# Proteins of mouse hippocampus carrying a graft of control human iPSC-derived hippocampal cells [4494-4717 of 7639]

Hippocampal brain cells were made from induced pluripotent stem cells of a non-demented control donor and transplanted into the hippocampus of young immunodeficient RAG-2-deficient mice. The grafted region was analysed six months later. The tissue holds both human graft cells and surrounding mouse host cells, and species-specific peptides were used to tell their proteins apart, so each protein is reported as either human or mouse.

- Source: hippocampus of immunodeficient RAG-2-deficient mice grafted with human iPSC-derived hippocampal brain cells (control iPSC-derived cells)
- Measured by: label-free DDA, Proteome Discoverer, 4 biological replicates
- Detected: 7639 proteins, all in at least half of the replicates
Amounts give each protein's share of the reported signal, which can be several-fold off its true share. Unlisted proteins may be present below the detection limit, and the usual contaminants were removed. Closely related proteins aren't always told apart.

gene	name	organism	abundance (ppm)	found_in
Ak5	Adenylate kinase isoenzyme 5	Mus musculus	6.3	4/4
Kiaa0513	Uncharacterized protein KIAA0513	Mus musculus	6.3	4/4
RASGRF1	Ras-specific guanine nucleotide-releasing factor 1	Homo sapiens	6.3	4/4
GET4	Golgi to ER traffic protein 4 homolog	Homo sapiens	6.3	4/4
MRPS16	Small ribosomal subunit protein bS16m	Homo sapiens	6.3	4/4
VTI1B	Vesicle transport through interaction with t-SNAREs homolog 1B	Homo sapiens	6.3	4/4
MRPS12	Small ribosomal subunit protein uS12m	Homo sapiens	6.3	4/4
CAMK2D	Calcium/calmodulin-dependent protein kinase type II subunit delta	Homo sapiens	6.3	4/4
Wdr5	WD repeat-containing protein 5	Mus musculus	6.3	4/4
MRPS23	Small ribosomal subunit protein mS23	Homo sapiens	6.3	4/4
Decr1	2,4-dienoyl-CoA reductase [(3E)-enoyl-CoA-producing], mitochondrial	Mus musculus	6.3	4/4
SCN2B	Sodium channel regulatory subunit beta-2	Homo sapiens	6.3	4/4
Slc44a2	Choline transporter-like protein 2	Mus musculus	6.3	4/4
FKBP15	FK506-binding protein 15	Homo sapiens	6.3	4/4
COQ5	2-methoxy-6-polyprenyl-1,4-benzoquinol methylase, mitochondrial	Homo sapiens	6.2	4/4
Coro7	Coronin-7	Mus musculus	6.2	4/4
CRELD1	Protein disulfide isomerase CRELD1	Homo sapiens	6.2	4/4
Mst1r	Macrophage-stimulating protein receptor	Mus musculus	6.2	4/4
DENND1A	DENN domain-containing protein 1A	Homo sapiens	6.2	4/4
RAD23A	UV excision repair protein RAD23 homolog A	Homo sapiens	6.2	4/4
Cdc42bpb	Serine/threonine-protein kinase MRCK beta	Mus musculus	6.2	4/4
CAB39L	Calcium-binding protein 39-like	Homo sapiens	6.2	4/4
Pgs1	CDP-diacylglycerol--glycerol-3-phosphate 3-phosphatidyltransferase, mitochondrial	Mus musculus	6.2	4/4
DKK3	Dickkopf-related protein 3	Homo sapiens	6.2	4/4
COQ7	NADPH-dependent 3-demethoxyubiquinone 3-hydroxylase, mitochondrial	Homo sapiens	6.2	4/4
Tigar	Fructose-2,6-bisphosphatase TIGAR	Mus musculus	6.2	4/4
BTN2A2	Butyrophilin subfamily 2 member A2	Homo sapiens	6.2	4/4
LMO7	LIM domain only protein 7	Homo sapiens	6.2	4/4
SPRN	Shadow of prion protein	Homo sapiens	6.2	4/4
BRI3BP	BRI3-binding protein	Homo sapiens	6.2	4/4
Wdr37	WD repeat-containing protein 37	Mus musculus	6.2	4/4
WASHC2C	WASH complex subunit 2C	Homo sapiens	6.2	4/4
MRPL46	Large ribosomal subunit protein mL46	Homo sapiens	6.2	4/4
MRTFB	Myocardin-related transcription factor B	Homo sapiens	6.2	4/4
Smim20	Small integral membrane protein 20	Mus musculus	6.2	4/4
TM7SF2	Delta(14)-sterol reductase TM7SF2	Homo sapiens	6.2	4/4
SLC27A1	Long-chain fatty acid transport protein 1	Homo sapiens	6.2	4/4
Wdr59	GATOR2 complex protein WDR59	Mus musculus	6.2	4/4
Ubtf	Nucleolar transcription factor 1	Mus musculus	6.2	4/4
Mecp2	Methyl-CpG-binding protein 2	Mus musculus	6.2	4/4
Ube2h	Ubiquitin-conjugating enzyme E2 H	Mus musculus	6.2	4/4
CHMP4A	Charged multivesicular body protein 4a	Homo sapiens	6.2	4/4
SGPL1	Sphingosine-1-phosphate lyase 1	Homo sapiens	6.1	4/4
Ptpa	Serine/threonine-protein phosphatase 2A activator	Mus musculus	6.1	4/4
COX8A	Cytochrome c oxidase subunit 8A, mitochondrial	Homo sapiens	6.1	4/4
Grk6	G protein-coupled receptor kinase 6	Mus musculus	6.1	4/4
ELP2	Elongator complex protein 2	Homo sapiens	6.1	4/4
DMWD	Dystrophia myotonica WD repeat-containing protein	Homo sapiens	6.1	4/4
MCEE	Methylmalonyl-CoA epimerase, mitochondrial	Homo sapiens	6.1	4/4
Hip1r	Huntingtin-interacting protein 1-related protein	Mus musculus	6.1	4/4
PTRHD1	Putative peptidyl-tRNA hydrolase PTRHD1	Homo sapiens	6.1	4/4
MRPL12	Large ribosomal subunit protein bL12m	Homo sapiens	6.1	4/4
FER	Tyrosine-protein kinase Fer	Homo sapiens	6.1	4/4
PI4K2A	Phosphatidylinositol 4-kinase type 2-alpha	Homo sapiens	6.1	4/4
Pdcd6	Programmed cell death protein 6	Mus musculus	6.1	4/4
RRM1	Ribonucleoside-diphosphate reductase large subunit	Homo sapiens	6.1	4/4
Armc6	Armadillo repeat-containing protein 6	Mus musculus	6.1	4/4
TECPR1	Tectonin beta-propeller repeat-containing protein 1	Homo sapiens	6.1	4/4
TRAPPC2L	Trafficking protein particle complex subunit 2-like protein	Homo sapiens	6.1	4/4
Sec14l2	SEC14-like protein 2	Mus musculus	6.1	4/4
HMGCL	Hydroxymethylglutaryl-CoA lyase, mitochondrial	Homo sapiens	6.1	4/4
U2surp	U2 snRNP-associated SURP motif-containing protein	Mus musculus	6.1	4/4
Apoh	Beta-2-glycoprotein 1	Mus musculus	6.1	4/4
Scn2a	Sodium channel protein type 2 subunit alpha	Mus musculus	6.1	4/4
Daam1	Disheveled-associated activator of morphogenesis 1	Mus musculus	6	4/4
Lasp1	LIM and SH3 domain protein 1	Mus musculus	6	4/4
AGO2	Protein argonaute-2	Homo sapiens	6	4/4
Negr1	Neuronal growth regulator 1	Mus musculus	6	4/4
MLST8	Target of rapamycin complex subunit LST8	Homo sapiens	6	4/4
Cplx1	Complexin-1	Mus musculus	6	4/4
CPEB4	Cytoplasmic polyadenylation element-binding protein 4	Homo sapiens	6	4/4
Dynlt3	Dynein light chain Tctex-type 3	Mus musculus	6	4/4
Sec11a	Signal peptidase complex catalytic subunit SEC11A	Mus musculus	6	4/4
TENM2	Teneurin-2	Homo sapiens	6	4/4
XPR1	Solute carrier family 53 member 1	Homo sapiens	6	4/4
METTL26	Methyltransferase-like 26	Homo sapiens	6	4/4
C1qa	Complement C1q subcomponent subunit A	Mus musculus	6	4/4
Rars1	Arginine--tRNA ligase, cytoplasmic	Mus musculus	6	4/4
Arhgef2	Rho guanine nucleotide exchange factor 2	Mus musculus	6	4/4
PRELP	Prolargin	Homo sapiens	6	4/4
CD44	CD44 antigen	Homo sapiens	6	4/4
PDE4B	3',5'-cyclic-AMP phosphodiesterase 4B	Homo sapiens	6	4/4
Ptprs	Receptor-type tyrosine-protein phosphatase S	Mus musculus	6	4/4
Txnrd1	Thioredoxin reductase 1, cytoplasmic	Mus musculus	6	4/4
MRPL47	Large ribosomal subunit protein uL29m	Homo sapiens	6	4/4
SCLY	Selenocysteine lyase	Homo sapiens	6	4/4
PRKAA2	5'-AMP-activated protein kinase catalytic subunit alpha-2	Homo sapiens	6	4/4
Rimbp2	RIMS-binding protein 2	Mus musculus	6	4/4
GLYR1	Cytokine-like nuclear factor N-PAC	Homo sapiens	6	4/4
PIGS	GPI-anchor transamidase component PIGS	Homo sapiens	6	4/4
MTMR2	Phosphatidylinositol-3,5-bisphosphate 3-phosphatase MTMR2	Homo sapiens	6	4/4
Golph3	Golgi phosphoprotein 3	Mus musculus	6	4/4
SNX30	Sorting nexin-30	Homo sapiens	6	4/4
TMEM70	Transmembrane protein 70, mitochondrial	Homo sapiens	6	4/4
Psme3	Proteasome activator complex subunit 3	Mus musculus	6	4/4
ATP6V1D	V-type proton ATPase subunit D	Homo sapiens	6	4/4
RABL2A	Rab-like protein 2A	Homo sapiens	6	4/4
TXNDC12	Thioredoxin domain-containing protein 12	Homo sapiens	5.9	4/4
Smyd5	Protein-lysine N-trimethyltransferase SMYD5	Mus musculus	5.9	4/4
Dync1li2	Cytoplasmic dynein 1 light intermediate chain 2	Mus musculus	5.9	4/4
VPS8	Vacuolar protein sorting-associated protein 8 homolog	Homo sapiens	5.9	4/4
PPP1R11	E3 ubiquitin-protein ligase PPP1R11	Homo sapiens	5.9	4/4
FLYWCH2	FLYWCH family member 2	Homo sapiens	5.9	4/4
Slc25a18	Mitochondrial glutamate carrier 2	Mus musculus	5.9	4/4
CACNG8	Voltage-dependent calcium channel gamma-8 subunit	Homo sapiens	5.9	4/4
NUP214	Nuclear pore complex protein Nup214	Homo sapiens	5.9	4/4
Wasf2	Actin-binding protein WASF2	Mus musculus	5.9	4/4
COPE	Coatomer subunit epsilon	Homo sapiens	5.9	4/4
Aacs	Acetoacetyl-CoA synthetase	Mus musculus	5.9	4/4
MBLAC1	Metallo-beta-lactamase domain-containing protein 1	Homo sapiens	5.9	4/4
GK2	Glycerol kinase 2	Homo sapiens	5.9	3/4
GNG7	Guanine nucleotide-binding protein G(I)/G(S)/G(O) subunit gamma-7	Homo sapiens	5.9	4/4
Mars1	Methionine--tRNA ligase, cytoplasmic	Mus musculus	5.9	4/4
Ppp1r9b	Neurabin-2	Mus musculus	5.9	4/4
ATPAF1	ATP synthase mitochondrial F1 complex assembly factor 1	Homo sapiens	5.9	4/4
S100a16	Protein S100-A16	Mus musculus	5.9	4/4
MRPS26	Small ribosomal subunit protein mS26	Homo sapiens	5.9	4/4
VANGL2	Vang-like protein 2	Homo sapiens	5.9	4/4
Eci1	Enoyl-CoA delta isomerase 1, mitochondrial	Mus musculus	5.9	4/4
PKN1	Serine/threonine-protein kinase N1	Homo sapiens	5.9	4/4
Stx6	Syntaxin-6	Mus musculus	5.8	4/4
ATP6V1F	V-type proton ATPase subunit F	Homo sapiens	5.8	4/4
Slc25a23	Mitochondrial adenyl nucleotide antiporter SLC25A23	Mus musculus	5.8	4/4
ATP8A1	Phospholipid-transporting ATPase IA	Homo sapiens	5.8	4/4
COG3	Conserved oligomeric Golgi complex subunit 3	Homo sapiens	5.8	4/4
Strn4	Striatin-4	Mus musculus	5.8	4/4
Map6d1	MAP6 domain-containing protein 1	Mus musculus	5.8	4/4
Dclk1	Serine/threonine-protein kinase DCLK1	Mus musculus	5.8	4/4
ROGDI	Protein rogdi homolog	Homo sapiens	5.8	4/4
Fah	Fumarylacetoacetase	Mus musculus	5.8	4/4
SPRYD7	SPRY domain-containing protein 7	Homo sapiens	5.8	4/4
AKAP10	A-kinase anchor protein 10, mitochondrial	Homo sapiens	5.8	4/4
Mcu	Calcium uniporter protein, mitochondrial	Mus musculus	5.8	4/4
Elfn2	Protein phosphatase 1 regulatory subunit 29	Mus musculus	5.8	4/4
Gfm1	Elongation factor G, mitochondrial	Mus musculus	5.8	4/4
GUCY1A1	Guanylate cyclase soluble subunit alpha-1	Homo sapiens	5.8	4/4
Nr2f1	COUP transcription factor 1	Mus musculus	5.8	4/4
SYNE2	Nesprin-2	Homo sapiens	5.8	4/4
Map7d1	MAP7 domain-containing protein 1	Mus musculus	5.8	4/4
Abracl	Costars family protein ABRACL	Mus musculus	5.8	4/4
Septin2	Septin-2	Mus musculus	5.8	4/4
SRP19	Signal recognition particle 19 kDa protein	Homo sapiens	5.8	4/4
PIGK	GPI-anchor transamidase	Homo sapiens	5.8	4/4
Sugt1	Protein SGT1 homolog	Mus musculus	5.8	4/4
Pea15	Astrocytic phosphoprotein PEA-15	Mus musculus	5.8	4/4
EBP	3-beta-hydroxysteroid-Delta(8),Delta(7)-isomerase	Homo sapiens	5.8	4/4
Anxa7	Annexin A7	Mus musculus	5.8	4/4
GCA	Grancalcin	Homo sapiens	5.8	4/4
APOOL	MICOS complex subunit MIC27	Homo sapiens	5.7	4/4
SEPTIN10	Septin-10	Homo sapiens	5.7	4/4
Inpp1	Inositol polyphosphate 1-phosphatase	Mus musculus	5.7	4/4
Bpgm	Bisphosphoglycerate mutase	Mus musculus	5.7	4/4
Micos13	MICOS complex subunit MIC13	Mus musculus	5.7	4/4
NFIB	Nuclear factor 1 B-type	Homo sapiens	5.7	4/4
MFF	Mitochondrial fission factor	Homo sapiens	5.7	4/4
Gltp	Glycolipid transfer protein	Mus musculus	5.7	4/4
Fth1	Ferritin heavy chain	Mus musculus	5.7	4/4
Gng3	Guanine nucleotide-binding protein G(I)/G(S)/G(O) subunit gamma-3	Mus musculus	5.7	4/4
HECTD3	E3 ubiquitin-protein ligase HECTD3	Homo sapiens	5.7	4/4
Itgb1	Integrin beta-1	Mus musculus	5.7	4/4
Paics	Bifunctional phosphoribosylaminoimidazole carboxylase/phosphoribosylaminoimidazole succinocarboxamide synthetase	Mus musculus	5.7	4/4
Enoph1	Enolase-phosphatase E1	Mus musculus	5.7	4/4
Cbl	E3 ubiquitin-protein ligase CBL	Mus musculus	5.7	4/4
MRPS6	Small ribosomal subunit protein bS6m	Homo sapiens	5.7	4/4
DMAC2L	ATP synthase subunit s, mitochondrial	Homo sapiens	5.7	4/4
Ddx1	ATP-dependent RNA helicase DDX1	Mus musculus	5.7	4/4
Adcy5	Adenylate cyclase type 5	Mus musculus	5.7	4/4
BECN1	Beclin-1	Homo sapiens	5.7	4/4
RFTN2	Raftlin-2	Homo sapiens	5.7	4/4
ELMO1	Engulfment and cell motility protein 1	Homo sapiens	5.7	4/4
PIP4P2	Type 2 phosphatidylinositol 4,5-bisphosphate 4-phosphatase	Homo sapiens	5.7	4/4
Arl6ip5	PRA1 family protein 3	Mus musculus	5.7	4/4
Rab3gap2	Rab3 GTPase-activating protein non-catalytic subunit	Mus musculus	5.7	4/4
Snx1	Sorting nexin-1	Mus musculus	5.7	4/4
SLC39A10	Zinc transporter ZIP10	Homo sapiens	5.6	4/4
TMED8	Protein TMED8	Homo sapiens	5.6	4/4
TBK1	Serine/threonine-protein kinase TBK1	Homo sapiens	5.6	4/4
C2orf72	Uncharacterized protein C2orf72	Homo sapiens	5.6	4/4
SFXN4	Sideroflexin-4	Homo sapiens	5.6	4/4
Synpr	Synaptoporin	Mus musculus	5.6	4/4
ENC1	Ectoderm-neural cortex protein 1	Homo sapiens	5.6	4/4
PANK2	Pantothenate kinase 2, mitochondrial	Homo sapiens	5.6	4/4
MRPS34	Small ribosomal subunit protein mS34	Homo sapiens	5.6	4/4
SMYD3	Histone-lysine N-methyltransferase SMYD3	Homo sapiens	5.6	4/4
Psmb5	Proteasome subunit beta type-5	Mus musculus	5.6	4/4
Sh3gl1	Endophilin-A2	Mus musculus	5.6	4/4
EPDR1	Mammalian ependymin-related protein 1	Homo sapiens	5.6	4/4
RSL1D1	Ribosomal L1 domain-containing protein 1	Homo sapiens	5.6	4/4
Atp6v1g1	V-type proton ATPase subunit G 1	Mus musculus	5.6	4/4
CLMP	CXADR-like membrane protein	Homo sapiens	5.6	4/4
CAPN5	Calpain-5	Homo sapiens	5.6	4/4
Sorbs1	Sorbin and SH3 domain-containing protein 1	Mus musculus	5.6	4/4
Cacnb4	Voltage-dependent L-type calcium channel subunit beta-4	Mus musculus	5.6	4/4
TM9SF4	Transmembrane 9 superfamily member 4	Homo sapiens	5.6	4/4
SYNPR	Synaptoporin	Homo sapiens	5.6	4/4
RMDN1	Regulator of microtubule dynamics protein 1	Homo sapiens	5.6	4/4
FAM241B	Protein FAM241B	Homo sapiens	5.5	4/4
TAPT1	Transmembrane anterior posterior transformation protein 1 homolog	Homo sapiens	5.5	4/4
ZDHHC5	Palmitoyltransferase ZDHHC5	Homo sapiens	5.5	4/4
CDK5	Cyclin-dependent kinase 5	Homo sapiens	5.5	4/4
RPRD1A	Regulation of nuclear pre-mRNA domain-containing protein 1A	Homo sapiens	5.5	4/4
Itsn1	Intersectin-1	Mus musculus	5.5	4/4
Pla2g7	Platelet-activating factor acetylhydrolase	Mus musculus	5.5	4/4
DTYMK	Thymidylate kinase	Homo sapiens	5.5	4/4
Stoml2	Stomatin-like protein 2, mitochondrial	Mus musculus	5.5	4/4
Prkch	Protein kinase C eta type	Mus musculus	5.5	4/4
Mtnd1	NADH-ubiquinone oxidoreductase chain 1	Mus musculus	5.5	4/4
Xpnpep1	Xaa-Pro aminopeptidase 1	Mus musculus	5.5	4/4
Timm50	Mitochondrial import inner membrane translocase subunit TIM50	Mus musculus	5.5	4/4
TTBK1	Tau-tubulin kinase 1	Homo sapiens	5.5	4/4
Rpn2	Dolichyl-diphosphooligosaccharide--protein glycosyltransferase subunit 2	Mus musculus	5.5	4/4
Sypl1	Synaptophysin-like protein 1	Mus musculus	5.5	4/4
TIMP2	Metalloproteinase inhibitor 2	Homo sapiens	5.5	4/4
SLC35A4	SLC35A4 upstream open reading frame protein	Homo sapiens	5.5	4/4
Ndrg4	Protein NDRG4	Mus musculus	5.5	4/4
RBM10	RNA-binding protein 10	Homo sapiens	5.5	4/4
NUP98	Nuclear pore complex protein Nup98-Nup96	Homo sapiens	5.5	4/4
MCUR1	Mitochondrial calcium uniporter regulator 1	Homo sapiens	5.5	4/4
Apod	Apolipoprotein D	Mus musculus	5.5	4/4
COX15	Heme A synthase COX15	Homo sapiens	5.5	4/4
PSMC3	26S proteasome regulatory subunit 6A	Homo sapiens	5.5	4/4
Gramd1b	Protein Aster-B	Mus musculus	5.5	4/4
Aimp1	Aminoacyl tRNA synthase complex-interacting multifunctional protein 1	Mus musculus	5.5	4/4
TARDBP	TAR DNA-binding protein 43	Homo sapiens	5.5	4/4